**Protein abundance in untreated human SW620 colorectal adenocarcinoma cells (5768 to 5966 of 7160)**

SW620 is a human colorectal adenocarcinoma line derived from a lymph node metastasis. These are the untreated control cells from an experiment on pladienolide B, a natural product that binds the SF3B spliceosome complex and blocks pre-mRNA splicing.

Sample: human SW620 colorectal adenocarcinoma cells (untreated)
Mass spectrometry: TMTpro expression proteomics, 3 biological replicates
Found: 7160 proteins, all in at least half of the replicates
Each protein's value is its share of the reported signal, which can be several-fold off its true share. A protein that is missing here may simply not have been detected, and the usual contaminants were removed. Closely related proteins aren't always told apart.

| symbol | description | share (ppm) |
| --- | --- | --- |
| LRP1 | Prolow-density lipoprotein receptor-related protein 1 | 2.6 |
| SMG1 | Serine/threonine-protein kinase SMG1 | 2.6 |
| ABAT | 4-aminobutyrate aminotransferase, mitochondrial | 2.6 |
| MSRB3 | Methionine-R-sulfoxide reductase B3 | 2.6 |
| GPR180 | Integral membrane protein GPR180 | 2.6 |
| SMYD4 | Protein-lysine N-methyltransferase SMYD4 | 2.6 |
| BRMS1 | Breast cancer metastasis-suppressor 1 | 2.6 |
| CCN6 | Cellular communication network factor 6 | 2.6 |
| MIER3 | Mesoderm induction early response protein 3 | 2.6 |
| LRCH4 | Leucine-rich repeat and calponin homology domain-containing protein 4 | 2.5 |
| ARRDC1 | Arrestin domain-containing protein 1 | 2.5 |
| TRAPPC11 | Trafficking protein particle complex subunit 11 | 2.5 |
| PTPN14 | Tyrosine-protein phosphatase non-receptor type 14 | 2.5 |
| LRRC8E | Volume-regulated anion channel subunit LRRC8E | 2.5 |
| EPPK1 | Epiplakin | 2.5 |
| TRAPPC6B | Trafficking protein particle complex subunit 6B | 2.5 |
| TCEA2 | Transcription elongation factor A protein 2 | 2.5 |
| TIMM22 | Mitochondrial import inner membrane translocase subunit Tim22 | 2.5 |
| PAN2 | PAN2-PAN3 deadenylation complex catalytic subunit PAN2 | 2.5 |
| TDP1 | Tyrosyl-DNA phosphodiesterase 1 | 2.5 |
| NF1 | Neurofibromin | 2.5 |
| ABCC10 | ATP-binding cassette sub-family C member 10 | 2.5 |
| PKP4 | Plakophilin-4 | 2.5 |
| SERINC5 | Serine incorporator 5 | 2.5 |
| IRF2 | Interferon regulatory factor 2 | 2.5 |
| METTL2B | tRNA N(3)-cytidine methyltransferase METTL2B | 2.5 |
| ACTR8 | Actin-related protein 8 | 2.5 |
| ATG2B | Autophagy-related protein 2 homolog B | 2.5 |
| EPN2 | Epsin-2 | 2.5 |
| ZRSR2 | U2 small nuclear ribonucleoprotein auxiliary factor 35 kDa subunit-related protein 2 | 2.5 |
| PANX1 | Pannexin-1 | 2.5 |
| GPATCH2 | G patch domain-containing protein 2 | 2.5 |
| TRMT13 | tRNA:m(4)X modification enzyme TRM13 homolog | 2.5 |
| MGAT4B | Alpha-1,3-mannosyl-glycoprotein 4-beta-N-acetylglucosaminyltransferase B | 2.5 |
| ELMOD2 | ELMO domain-containing protein 2 | 2.4 |
| SARAF | Store-operated calcium entry-associated regulatory factor | 2.4 |
| SREBF1 | Sterol regulatory element-binding protein 1 | 2.4 |
| SARDH | Sarcosine dehydrogenase, mitochondrial | 2.4 |
| MTRF1L | Peptide chain release factor 1-like, mitochondrial | 2.4 |
| PNPLA4 | Patatin-like phospholipase domain-containing protein 4 | 2.4 |
| LRRC1 | Leucine-rich repeat-containing protein 1 | 2.4 |
| ADAMTS13 | A disintegrin and metalloproteinase with thrombospondin motifs 13 | 2.4 |
| MTG2 | Mitochondrial ribosome-associated GTPase 2 | 2.4 |
| USP33 | Ubiquitin carboxyl-terminal hydrolase 33 | 2.4 |
| FEM1B | Protein fem-1 homolog B | 2.4 |
| ING2 | Inhibitor of growth protein 2 | 2.4 |
| SLC25A26 | Mitochondrial S-adenosylmethionine carrier protein | 2.4 |
| FPGS | Folylpolyglutamate synthase, mitochondrial | 2.4 |
| AFF1 | AF4/FMR2 family member 1 | 2.4 |
| NEO1 | Neogenin | 2.4 |
| ZNF3 | Zinc finger protein 3 | 2.4 |
| ZNF334 | Zinc finger protein 334 | 2.4 |
| AGR2 | Anterior gradient protein 2 homolog | 2.4 |
| WDR76 | WD repeat-containing protein 76 | 2.4 |
| CDK11A | Cyclin-dependent kinase 11A | 2.4 |
| NADK | NAD kinase | 2.4 |
| AKIRIN2 | Akirin-2 | 2.4 |
| RAD54L2 | Helicase ARIP4 | 2.4 |
| NCBP2AS2 | Protein NCBP2AS2 | 2.4 |
| DUSP4 | Dual specificity protein phosphatase 4 | 2.4 |
| FRAS1 | Extracellular matrix organizing protein FRAS1 | 2.4 |
| SLC30A6 | Zinc transporter 6 | 2.4 |
| AMD1 | S-adenosylmethionine decarboxylase proenzyme | 2.3 |
| RMI2 | RecQ-mediated genome instability protein 2 | 2.3 |
| DOK1 | Docking protein 1 | 2.3 |
| AKIP1 | A-kinase-interacting protein 1 | 2.3 |
| CENPC | Centromere protein C | 2.3 |
| REEP2 | Receptor expression-enhancing protein 2 | 2.3 |
| PCYOX1L | Prenylcysteine oxidase 1-like | 2.3 |
| PIP5K1A | Phosphatidylinositol 4-phosphate 5-kinase type-1 alpha | 2.3 |
| GNE | Bifunctional UDP-N-acetylglucosamine 2-epimerase/N-acetylmannosamine kinase | 2.3 |
| ACADS | Short-chain specific acyl-CoA dehydrogenase, mitochondrial | 2.3 |
| CAV2 | Caveolin-2 | 2.3 |
| ASPM | Abnormal spindle-like microcephaly-associated protein | 2.3 |
| TUT7 | Terminal uridylyltransferase 7 | 2.3 |
| AOC3 | Amine oxidase [copper-containing] 3 | 2.3 |
| FANCB | Fanconi anemia group B protein | 2.3 |
| IRAK1 | Interleukin-1 receptor-associated kinase 1 | 2.3 |
| MAML1 | Mastermind-like protein 1 | 2.3 |
| COPRS | Coordinator of PRMT5 and differentiation stimulator | 2.3 |
| DHX32 | Putative pre-mRNA-splicing factor ATP-dependent RNA helicase DHX32 | 2.3 |
| LPIN2 | Phosphatidate phosphatase LPIN2 | 2.3 |
| ZBTB18 | Zinc finger and BTB domain-containing protein 18 | 2.3 |
| VAMP5 | Vesicle-associated membrane protein 5 | 2.3 |
| BLOC1S6 | Biogenesis of lysosome-related organelles complex 1 subunit 6 | 2.3 |
| TDRKH | Tudor and KH domain-containing protein | 2.3 |
| ZFPM1 | Zinc finger protein ZFPM1 | 2.3 |
| ATAD2B | ATPase family AAA domain-containing protein 2B | 2.3 |
| WDR35 | WD repeat-containing protein 35 | 2.3 |
| UVRAG | UV radiation resistance-associated gene protein | 2.3 |
| TMEM65 | Transmembrane protein 65 | 2.3 |
| CEP76 | Centrosomal protein of 76 kDa | 2.3 |
| EOGT | EGF domain-specific O-linked N-acetylglucosamine transferase | 2.3 |
| EI24 | Etoposide-induced protein 2.4 homolog | 2.2 |
| SPNS1 | Protein spinster homolog 1 | 2.2 |
| CCDC146 | Coiled-coil domain-containing protein 146 | 2.2 |
| ADAM22 | Disintegrin and metalloproteinase domain-containing protein 22 | 2.2 |
| BBLN | Bublin coiled-coil protein | 2.2 |
| MYL9 | Myosin regulatory light polypeptide 9 | 2.2 |
| PPP1R35 | Protein phosphatase 1 regulatory subunit 35 | 2.2 |
| CEP250 | Centrosome-associated protein CEP250 | 2.2 |
| PRDM15 | PR domain zinc finger protein 15 | 2.2 |
| CNST | Consortin | 2.2 |
| CCDC167 | Coiled-coil domain-containing protein 167 | 2.2 |
| ITPKC | Inositol-trisphosphate 3-kinase C | 2.2 |
| ZNF888 | Zinc finger protein 888 | 2.2 |
| CDH11 | Cadherin-11 | 2.2 |
| BTN2A1 | Butyrophilin subfamily 2 member A1 | 2.2 |
| KLF16 | Krueppel-like factor 16 | 2.2 |
| ZMIZ1 | Zinc finger MIZ domain-containing protein 1 | 2.2 |
| IRF2BPL | Probable E3 ubiquitin-protein ligase IRF2BPL | 2.2 |
| TRAPPC13 | Trafficking protein particle complex subunit 13 | 2.2 |
| SPOP | Speckle-type POZ protein | 2.2 |
| GLS2 | Glutaminase liver isoform, mitochondrial | 2.2 |
| PTCD1 | Pentatricopeptide repeat-containing protein 1, mitochondrial | 2.2 |
| MSRB1 | Methionine-R-sulfoxide reductase B1 | 2.2 |
| ST7 | Suppressor of tumorigenicity 7 protein | 2.2 |
| EMSY | BRCA2-interacting transcriptional repressor EMSY | 2.2 |
| PJA1 | E3 ubiquitin-protein ligase Praja-1 | 2.2 |
| ME3 | NADP-dependent malic enzyme, mitochondrial | 2.2 |
| B3GNTL1 | Queuosine-tRNA galactosyltransferase | 2.2 |
| LRCH3 | DISP complex protein LRCH3 | 2.2 |
| POGK | Pogo transposable element with KRAB domain | 2.2 |
| MPZL2 | Myelin protein zero-like protein 2 | 2.2 |
| KDM6A | Lysine-specific demethylase 6A | 2.2 |
| EPHB4 | Ephrin type-B receptor 4 | 2.2 |
| NR2F2 | COUP transcription factor 2 | 2.2 |
| DHRS7B | Dehydrogenase/reductase SDR family member 7B | 2.2 |
| SNX11 | Sorting nexin-11 | 2.2 |
| ZBTB21 | Zinc finger and BTB domain-containing protein 21 | 2.2 |
| UBP1 | Upstream-binding protein 1 | 2.2 |
| ZFYVE27 | Protrudin | 2.2 |
| MED4 | Mediator of RNA polymerase II transcription subunit 4 | 2.2 |
| LIME1 | Lck-interacting transmembrane adapter 1 | 2.2 |
| MED6 | Mediator of RNA polymerase II transcription subunit 6 | 2.2 |
| IGF1R | Insulin-like growth factor 1 receptor | 2.2 |
| DNTTIP1 | Deoxynucleotidyltransferase terminal-interacting protein 1 | 2.1 |
| NOL4L | Nucleolar protein 4-like | 2.1 |
| GDPGP1 | GDP-D-glucose phosphorylase 1 | 2.1 |
| B3GALNT2 | UDP-GalNAc:beta-1,3-N-acetylgalactosaminyltransferase 2 | 2.1 |
| RAB27A | Ras-related protein Rab-27A | 2.1 |
| ZNF800 | Zinc finger protein 800 | 2.1 |
| CRELD1 | Protein disulfide isomerase CRELD1 | 2.1 |
| ERCC6 | DNA excision repair protein ERCC-6 | 2.1 |
| RAD51D | DNA repair protein RAD51 homolog 4 | 2.1 |
| CDK5RAP1 | Mitochondrial tRNA methylthiotransferase CDK5RAP1 | 2.1 |
| TFE3 | Transcription factor E3 | 2.1 |
| ANKZF1 | tRNA endonuclease ANKZF1 | 2.1 |
| WASHC5 | WASH complex subunit 5 | 2.1 |
| TEX2 | Testis-expressed protein 2 | 2.1 |
| TTC9 | Tetratricopeptide repeat protein 9A | 2.1 |
| TTPAL | Alpha-tocopherol transfer protein-like | 2.1 |
| RLF | Zinc finger protein Rlf | 2.1 |
| IPMK | Inositol polyphosphate multikinase | 2.1 |
| COQ3 | Ubiquinone biosynthesis O-methyltransferase, mitochondrial | 2.1 |
| ITPKA | Inositol-trisphosphate 3-kinase A | 2.1 |
| FMN1 | Formin-1 | 2.1 |
| MRM2 | rRNA methyltransferase 2, mitochondrial | 2.1 |
| UBAP1 | Ubiquitin-associated protein 1 | 2.1 |
| YAE1 | Protein YAE1 homolog | 2.1 |
| FAM234B | Protein FAM234B | 2.1 |
| NCS1 | Neuronal calcium sensor 1 | 2.1 |
| SPARC | SPARC | 2.1 |
| DHX34 | Probable ATP-dependent RNA helicase DHX34 | 2.1 |
| UCK1 | Uridine-cytidine kinase 1 | 2.1 |
| ATXN7L3 | Ataxin-7-like protein 3 | 2.1 |
| BOD1 | Biorientation of chromosomes in cell division protein 1 | 2.1 |
| PYCARD | Apoptosis-associated speck-like protein containing a CARD | 2.1 |
| NCOA4 | Nuclear receptor coactivator 4 | 2.1 |
| EPHB3 | Ephrin type-B receptor 3 | 2.1 |
| TGFBR3 | Transforming growth factor beta receptor type 3 | 2.1 |
| MPC2 | Mitochondrial pyruvate carrier 2 | 2.1 |
| WDR7 | WD repeat-containing protein 7 | 2.1 |
| HLA-B | HLA class I histocompatibility antigen, B alpha chain | 2.1 |
| COMMD6 | COMM domain-containing protein 6 | 2.1 |
| TPRG1L | Tumor protein p63-regulated gene 1-like protein | 2.1 |
| ATRIP | ATR-interacting protein | 2.1 |
| SSBP4 | Single-stranded DNA-binding protein 4 | 2.1 |
| ARHGEF18 | Rho guanine nucleotide exchange factor 18 | 2.1 |
| MRPS18C | Small ribosomal subunit protein bS18m | 2 |
| AGTRAP | Type-1 angiotensin II receptor-associated protein | 2 |
| HERC2 | E3 ubiquitin-protein ligase HERC2 | 2 |
| KBTBD2 | Kelch repeat and BTB domain-containing protein 2 | 2 |
| CEP57 | Centrosomal protein of 57 kDa | 2 |
| NAA30 | N-alpha-acetyltransferase 30 | 2 |
| ENDOG | Endonuclease G, mitochondrial | 2 |
| IFT88 | Intraflagellar transport protein 88 homolog | 2 |
| ABCA13 | ATP-binding cassette sub-family A member 13 | 2 |
| KANSL1 | KAT8 regulatory NSL complex subunit 1 | 2 |
| EHD3 | EH domain-containing protein 3 | 2 |
| CMTM4 | CKLF-like MARVEL transmembrane domain-containing protein 4 | 2 |
| HELZ | Probable helicase with zinc finger domain | 2 |
| ZCRB1 | Zinc finger CCHC-type and RNA-binding motif-containing protein 1 | 2 |
| CAMKMT | Calmodulin-lysine N-methyltransferase | 2 |
| FBXO4 | F-box only protein 4 | 2 |
| KIF16B | Kinesin-like protein KIF16B | 2 |
| NFRKB | Nuclear factor related to kappa-B-binding protein | 2 |
| ARHGAP45 | Rho GTPase-activating protein 45 | 2 |
| SIGMAR1 | Sigma non-opioid intracellular receptor 1 | 2 |